Title: At1g75170 (Sec14p-like phosphatidylinositol transfer family protein) in Arabidopsis thaliana [Q9FRK8]

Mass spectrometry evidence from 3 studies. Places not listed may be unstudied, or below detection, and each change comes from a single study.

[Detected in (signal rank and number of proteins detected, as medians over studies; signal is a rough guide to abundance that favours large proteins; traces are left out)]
* seed — rank 5400 of 7800 (1 study)
* whole plant — rank 6700 of 10000 (1 study)

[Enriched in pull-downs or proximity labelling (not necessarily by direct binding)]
* CASP1-TurboID vs cytosolic TurboID — streptavidin pull-downs from roots of Arabidopsis thaliana seedlings fed biotin — quantified only in CASP1-TurboID (n=3)